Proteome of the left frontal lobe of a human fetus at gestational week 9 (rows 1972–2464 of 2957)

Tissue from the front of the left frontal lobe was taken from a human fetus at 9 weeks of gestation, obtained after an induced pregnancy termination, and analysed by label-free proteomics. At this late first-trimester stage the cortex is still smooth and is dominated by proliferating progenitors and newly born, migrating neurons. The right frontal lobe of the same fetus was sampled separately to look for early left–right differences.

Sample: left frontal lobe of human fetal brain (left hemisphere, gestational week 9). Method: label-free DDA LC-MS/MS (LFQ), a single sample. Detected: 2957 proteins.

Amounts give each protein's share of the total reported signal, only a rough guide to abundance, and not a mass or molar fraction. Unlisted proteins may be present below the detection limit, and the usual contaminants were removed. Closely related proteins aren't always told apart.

SLC1A2: 55 ppm; PSMD5: 55 ppm; ITGAV: 55 ppm; KIF4A/KIF4B: 55 ppm; ARMH3: 55 ppm; DDX19B: 55 ppm; CLINT1: 55 ppm; ISY1: 55 ppm; MYO1B: 55 ppm; LUM: 55 ppm; MFAP1: 55 ppm; CEP97: 55 ppm; MT-ATP8: 55 ppm; NUDT2: 55 ppm; SMAD4: 55 ppm; STAU1: 55 ppm; CD2BP2: 55 ppm; FAM120A: 55 ppm; RTF1: 54 ppm.
PLXNA2: 54 ppm; TMEFF1: 54 ppm; CD59: 54 ppm; NUDT16: 54 ppm; ZW10: 54 ppm; APPL1: 54 ppm; CAPN1: 54 ppm; CUL1: 54 ppm; PPP6R3: 54 ppm; GALK1: 54 ppm; NT5DC2: 54 ppm; RRAS2: 54 ppm; TCERG1: 54 ppm; THOC2: 54 ppm; SNAP25: 54 ppm; SBDS: 54 ppm; DCAKD: 54 ppm; PDCD6: 54 ppm; DCTN5: 54 ppm.
CMAS: 54 ppm; LRRC4B: 54 ppm; PCCB: 53 ppm; ROMO1: 53 ppm; HIBCH: 53 ppm; PTP4A2: 53 ppm; DHCR24: 53 ppm; PABPC4: 53 ppm; BPHL: 53 ppm; SERPING1: 53 ppm; RAD50: 53 ppm; NID1: 53 ppm; SLC25A12: 53 ppm; GTF2F1: 53 ppm; TMEM43: 53 ppm; RAB13: 53 ppm; B2M: 53 ppm; EXOC8: 53 ppm; ABI1: 53 ppm.
DERA: 53 ppm; MAPK3: 52 ppm; PTPRF: 52 ppm; CLASP2: 52 ppm; RPE: 52 ppm; AKT1: 52 ppm; SLC25A4: 52 ppm; CD276: 52 ppm; H2AX/H2AC1: 52 ppm; UQCRQ: 52 ppm; SMARCA1: 52 ppm; PBDC1: 52 ppm; NUP88: 52 ppm; DFFA: 52 ppm; MYO18A: 52 ppm; VPS13C: 52 ppm; KBTBD11: 52 ppm; COLEC12: 52 ppm; ABCD3: 52 ppm.
DTYMK: 52 ppm; MAGI1: 52 ppm; CNOT3: 51 ppm; AHSP: 51 ppm; SBF1: 51 ppm; CISD2: 51 ppm; VPS45: 51 ppm; RNF40: 51 ppm; TIMM8A: 51 ppm; GPD1L: 51 ppm; SMARCAD1: 51 ppm; RBBP5: 51 ppm; NLN: 51 ppm; RPL32: 51 ppm; S100A11: 51 ppm; MCTS1: 51 ppm; TFRC: 51 ppm; THOC5: 51 ppm; CAMK1D/CAMK1: 51 ppm.
NCAPG: 51 ppm; NAT10: 51 ppm; PYCR2: 51 ppm; NAPB: 51 ppm; NUCB1: 51 ppm; GCN1: 51 ppm; DOCK7: 51 ppm; RNASEH2A: 51 ppm; LRRC57: 51 ppm; KIF1A: 51 ppm; HBD: 51 ppm; BROX: 51 ppm; WDR47: 50 ppm; PQBP1: 50 ppm; PDE12: 50 ppm; OCIAD2: 50 ppm; PRPF31: 50 ppm; SPTLC3/SPTLC2: 50 ppm; CKS1B: 50 ppm.
ORC3: 50 ppm; LEMD2: 50 ppm; PANK4: 50 ppm; NIT1: 50 ppm; ZC3H11A: 50 ppm; KCTD12: 50 ppm; ATP6V1D: 50 ppm; GUK1: 50 ppm; ALDH5A1: 49 ppm; RAI14: 49 ppm; IQGAP2: 49 ppm; ELAC2: 49 ppm; PCYT2: 49 ppm; SRRM1: 49 ppm; PDXK: 49 ppm; ILK: 49 ppm; POLD3: 49 ppm; SOX5: 49 ppm; USP48: 49 ppm.
MAP2K6: 49 ppm; SIN3A: 49 ppm; PLG: 49 ppm; FAM50A/FAM50B: 49 ppm; NUP43: 49 ppm; NUDT4B/NUDT4: 49 ppm; EEF1E1: 49 ppm; SLC25A22: 49 ppm; STRN4: 49 ppm; PPP1R2/PPP1R2B: 49 ppm; CTNND2: 49 ppm; GOSR2: 48 ppm; SLC25A13: 48 ppm; XAB2: 48 ppm; ABCF2: 48 ppm; TUBGCP3: 48 ppm; RAP2B: 48 ppm; DKC1: 48 ppm; RCOR2: 48 ppm.
EPN1: 48 ppm; UNC119B: 48 ppm; ABHD16A: 48 ppm; WDFY1: 48 ppm; HIP1: 48 ppm; ARL2: 48 ppm; METAP1: 48 ppm; ITSN1: 48 ppm; NIFK: 48 ppm; AGAP3: 48 ppm; AGPS: 48 ppm; GJA1: 48 ppm; MAP1S: 47 ppm; BCL2L13: 47 ppm; GINS4: 47 ppm; ERC1: 47 ppm; VAC14: 47 ppm; NDUFS5: 47 ppm; BRD3: 47 ppm.
COPS7A: 47 ppm; ELP1: 47 ppm; UAP1: 47 ppm; NDUFA10: 47 ppm; PSME3IP1: 47 ppm; PBRM1: 47 ppm; EIF2B2: 47 ppm; DNM1: 47 ppm; CLVS1: 47 ppm; LMAN1: 47 ppm; NUDCD2: 46 ppm; DCLK2: 46 ppm; BPNT1: 46 ppm; ATP6V1F: 46 ppm; EXOSC10: 46 ppm; RAB3GAP2: 46 ppm; MYDGF: 46 ppm; FNTA: 46 ppm; MTCH1: 46 ppm.
HDAC1: 46 ppm; GMPR2: 46 ppm; RSF1: 46 ppm; PTPN23: 46 ppm; SPTLC1: 46 ppm; NELFE: 46 ppm; ACADM: 46 ppm; STUB1: 46 ppm; ACAD9: 46 ppm; LRP1: 46 ppm; UBE3A: 46 ppm; NAA15: 46 ppm; ARFGAP2: 46 ppm; GFPT1: 46 ppm; NAA50: 46 ppm; ARFIP1: 46 ppm; AGRN: 45 ppm; STRN3: 45 ppm; GLUL: 45 ppm.
EIF2B3: 45 ppm; EXOC1: 45 ppm; PRTFDC1: 45 ppm; XPOT: 45 ppm; SACM1L: 45 ppm; EXOC2: 45 ppm; HM13: 45 ppm; PLS3: 45 ppm; NCSTN: 45 ppm; CSK: 45 ppm; TERF2: 45 ppm; TOX4/TOX3: 45 ppm; PCSK1N: 45 ppm; PAF1: 44 ppm; MAPK8IP3: 44 ppm; PTPRS: 44 ppm; ARIH1: 44 ppm; GRIPAP1: 44 ppm; GTF2F2: 44 ppm.
MORF4L1: 44 ppm; NADK2: 44 ppm; ATRX: 44 ppm; PGM2L1: 44 ppm; TNPO3: 44 ppm; TRAPPC3: 44 ppm; EIF5B: 44 ppm; EDC3: 44 ppm; COLGALT1: 44 ppm; PRAF2: 44 ppm; DAP3: 44 ppm; CPLX2: 44 ppm; PPP1R9B: 44 ppm; QTRT1: 44 ppm; RAVER1: 44 ppm; LBH: 44 ppm; TRIM33: 44 ppm; OSGEP: 44 ppm; UBE2C: 44 ppm.
MTREX: 44 ppm; PRPF40A: 44 ppm; SURF4: 44 ppm; CYB5A: 43 ppm; RANBP6: 43 ppm; MTR: 43 ppm; SERPINA6: 43 ppm; TLN2: 43 ppm; TM9SF3: 43 ppm; SARS2: 43 ppm; RFC1: 43 ppm; NAV1: 43 ppm; WDR5: 43 ppm; CRNKL1: 43 ppm; CGGBP1: 43 ppm; GABPA: 43 ppm; CBX2: 43 ppm; CUL5: 43 ppm; PPID: 43 ppm.
PC: 43 ppm; UBR7: 43 ppm; ARMC6: 43 ppm; NELFA: 43 ppm; ZNF512: 43 ppm; MMUT: 43 ppm; ALDH16A1: 43 ppm; AGFG1: 43 ppm; NCAPH: 43 ppm; MPRIP: 43 ppm; LIMA1: 42 ppm; ATL1: 42 ppm; TMOD3: 42 ppm; NUDCD1: 42 ppm; CACNA2D1: 42 ppm; ZMPSTE24: 42 ppm; WDR12: 42 ppm; RELA: 42 ppm; GTF3C3: 42 ppm.
FLOT2: 42 ppm; NDUFA9: 42 ppm; PMPCB: 42 ppm; PSMD7: 42 ppm; GATD1: 42 ppm; PRRC1: 42 ppm; MARCHF5: 42 ppm; GLRX: 42 ppm; AKT3: 42 ppm; NCAPG2: 42 ppm; ESAM: 42 ppm; SNAP91: 42 ppm; MORC2: 42 ppm; ELMO2: 42 ppm; MOCS3: 41 ppm; NHP2: 41 ppm; RNF20: 41 ppm; LAS1L: 41 ppm; SYMPK: 41 ppm.
TCF4: 41 ppm; PPP4C: 41 ppm; MYL6B: 41 ppm; RRP1B: 41 ppm; STK39: 41 ppm; MARK1: 41 ppm; EXOSC2: 41 ppm; BOP1: 41 ppm; FLYWCH2: 41 ppm; RNASEH2C: 41 ppm; MEN1: 41 ppm; TMED5: 41 ppm; VPS4B: 41 ppm; PCCA: 41 ppm; CPNE2: 41 ppm; CETN2: 40 ppm; NOP2: 40 ppm; SVIL: 40 ppm; GOLM1: 40 ppm.
MRE11: 40 ppm; APRT: 40 ppm; PTGFRN: 40 ppm; NCOR1: 40 ppm; CCDC22: 40 ppm; PPP1R21: 40 ppm; ZC3H18: 40 ppm; RFC5: 40 ppm; YKT6: 40 ppm; MIX23: 40 ppm; HDAC6: 40 ppm; UBR5: 40 ppm; CWC27: 40 ppm; SAP30BP: 40 ppm; CRACD: 40 ppm; SEPTIN8: 40 ppm; ZC3H15: 40 ppm; ASNS: 40 ppm; SEC23IP: 40 ppm.
GTF3C5: 40 ppm; IMPA1: 39 ppm; SORBS2: 39 ppm; IPO4: 39 ppm; SORBS1: 39 ppm; EEFSEC: 39 ppm; NELFCD: 39 ppm; CPSF4: 39 ppm; CUL2: 39 ppm; SCYL1: 39 ppm; SCAMP2: 39 ppm; THBS1: 39 ppm; ARPIN: 39 ppm; PTPN1: 39 ppm; LCMT1: 39 ppm; GCDH: 39 ppm; ECI2: 39 ppm; UBL4A: 38 ppm; NRDC: 38 ppm.
UBE2G1: 38 ppm; SKIC2: 38 ppm; PDCL3: 38 ppm; WDR44: 38 ppm; CRAT: 38 ppm; SH3GL2: 38 ppm; EFHD2: 38 ppm; MEAF6: 38 ppm; TMEM245: 38 ppm; RABEP1: 38 ppm; MRPS17: 38 ppm; NDUFS6: 38 ppm; FOXK2: 38 ppm; TKFC: 38 ppm; RUNDC3A: 38 ppm; TRIP13: 38 ppm; PPP1R1B: 38 ppm; HSPBP1: 38 ppm; LAMB1: 38 ppm.
ATG3: 38 ppm; DHX30: 38 ppm; DCTN6: 37 ppm; PF4/PF4V1: 37 ppm; ARRB2: 37 ppm; VKORC1L1: 37 ppm; IDH3B: 37 ppm; ALDH18A1: 37 ppm; HELLS: 37 ppm; POLA1: 37 ppm; RPAP3: 37 ppm; RHOT1: 37 ppm; ATP6V0D1: 37 ppm; LIG1: 37 ppm; XPO4: 37 ppm; DAG1: 37 ppm; CCDC50: 37 ppm; ZNF219: 37 ppm; GAS1: 37 ppm.
MCRIP1: 37 ppm; PPWD1: 37 ppm; IDH3A: 37 ppm; MMS19: 37 ppm; ACSS1: 37 ppm; PRRC2A: 37 ppm; EIF2A: 37 ppm; BRI3BP: 37 ppm; UCHL5: 37 ppm; NDUFB6: 37 ppm; MAP1A: 37 ppm; NUDT16L1: 37 ppm; TIAL1: 37 ppm; PAPOLA: 37 ppm; ACBD3: 36 ppm; GOLPH3: 36 ppm; KIFC1: 36 ppm; TP53RK: 36 ppm; CDC73: 36 ppm.
GNG3: 36 ppm; BUD31: 36 ppm; MAPKAPK3/MAPKAPK2/TSSK3/…: 36 ppm; HIP1R: 36 ppm; PRRC2C: 36 ppm; KIF22: 36 ppm; HBS1L: 36 ppm; FAM171A2: 36 ppm; RIC8A: 36 ppm; TAOK1: 36 ppm; RPRD2: 36 ppm; PDE4B: 36 ppm; CCS: 36 ppm; REEP1: 35 ppm; PGM3: 35 ppm; NECTIN2: 35 ppm; DHX36: 35 ppm; BRSK2: 35 ppm; MRTO4: 35 ppm.
IGF1R: 35 ppm; GNA11: 35 ppm; C11orf54: 35 ppm; CMTR1: 35 ppm; HINT3: 35 ppm; NRF1: 35 ppm; MICAL1: 35 ppm; RBP4: 35 ppm; HDHD2: 35 ppm; EXOC7: 35 ppm; AMPH: 35 ppm; IAH1: 35 ppm; AP3M1: 35 ppm; CDK11B/CDK11A: 35 ppm; DNAJC5: 35 ppm; TM9SF4: 35 ppm; PLEKHA5: 35 ppm; CHD3: 34 ppm; SEL1L: 34 ppm.
RBBP9: 34 ppm; POLR2M: 34 ppm; RBM12B: 34 ppm; NDUFA13: 34 ppm; CRBN: 34 ppm; STAG1: 34 ppm; GAMT: 34 ppm; AP1S1: 34 ppm; STX4: 34 ppm; PCID2: 34 ppm; GCA: 34 ppm; GPRIN1: 34 ppm; ATXN2: 34 ppm; TCOF1: 34 ppm; ABCC4: 34 ppm; COG3: 34 ppm; KAT7: 34 ppm; NIF3L1: 34 ppm; IPO11: 34 ppm.
ASAP2: 34 ppm; ARG2: 34 ppm; ZC2HC1A: 34 ppm; COL5A1: 34 ppm; EXOC4: 34 ppm; TNC: 34 ppm; DPM1: 33 ppm; CCDC47: 33 ppm; IFT27: 33 ppm; ZNF462: 33 ppm; COMMD8: 33 ppm; GON7: 33 ppm; WIPI2: 33 ppm; PRKAG1: 33 ppm; ARL1: 33 ppm; PLCB3: 33 ppm; CD99L2: 33 ppm; DNAAF5: 33 ppm.